== Arabidopsis thaliana RPOT1 – DNA-directed RNA polymerase 1, mitochondrial ==

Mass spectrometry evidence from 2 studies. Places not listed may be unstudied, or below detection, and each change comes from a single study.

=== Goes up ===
- ciaf1-1 mutant vs wild type Col-0 [leaves of mature rosette of Arabidopsis thaliana]: 1.4x (n=2)

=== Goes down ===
- carbon starvation vs control with carbon, in atg5 knockout [Arabidopsis thaliana plants]: 5.4x (n=4)
- carbon starvation vs control with carbon, in atg7 knockout [Arabidopsis thaliana plants]: 3.6x (n=4)
- carbon starvation vs control with carbon, in atg8 nine-gene mutant [Arabidopsis thaliana plants]: 2.2x (n=4)